**Histidine triad nucleotide binding protein 2 (HINT2) in Macaca mulatta [F7GRL0]**

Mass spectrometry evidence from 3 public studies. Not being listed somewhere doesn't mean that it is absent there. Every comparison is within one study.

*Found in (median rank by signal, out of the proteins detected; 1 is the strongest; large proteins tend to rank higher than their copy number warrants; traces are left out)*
  kidney  rank 580 of 5900 (1 study)
  heart  rank 450 of 3300 (1 study)
  primary visual cortex  rank 360 of 1200 (1 study)
  skeletal muscle  rank 530 of 2000 (1 study)
  adrenal gland  rank 1000 of 7100 (1 study)
  thymus  rank 1000 of 6800 (1 study)
  dorsolateral prefrontal cortex  rank 420 of 1100 (1 study)
  entorhinal cortex  rank 490 of 1300 (1 study)
  duodenum  rank 1300 of 5900 (1 study)
  carotid artery  rank 1200 of 4500 (1 study)
  fallopian tube  rank 1400 of 6400 (1 study)
  ovary  rank 1200 of 4400 (1 study)
  pancreas  rank 1300 of 5300 (1 study)
  liver  rank 1300 of 4900 (1 study)
  lung  rank 1500 of 6200 (1 study)
  supramarginal gyrus  rank 1600 of 6200 (1 study)
  hippocampus  rank 1600 of 5800 (1 study)
  hypothalamus  rank 1600 of 6100 (1 study)
  ileocecum  rank 1600 of 5300 (1 study)
  cecum  rank 1800 of 6500 (1 study)
  pituitary gland  rank 2000 of 7200 (1 study)
  superior temporal gyrus  rank 2000 of 6000 (1 study)
  spleen  rank 2300 of 6400 (1 study)
  thyroid gland  rank 2000 of 5000 (1 study)
  skin of back  rank 2200 of 5300 (1 study)
  femoral artery  rank 2100 of 3500 (1 study)
  aortic arch  rank 2500 of 4800 (1 study)
  facial skin  rank 2100 of 3400 (1 study)
  frontal pole  rank 2900 of 6000 (1 study)
  stomach  rank 3300 of 6600 (1 study)

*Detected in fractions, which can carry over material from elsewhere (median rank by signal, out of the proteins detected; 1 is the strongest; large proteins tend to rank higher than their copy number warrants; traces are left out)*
  prefrontal cortex, heat-stable fraction  rank 300 of 1200 (1 study)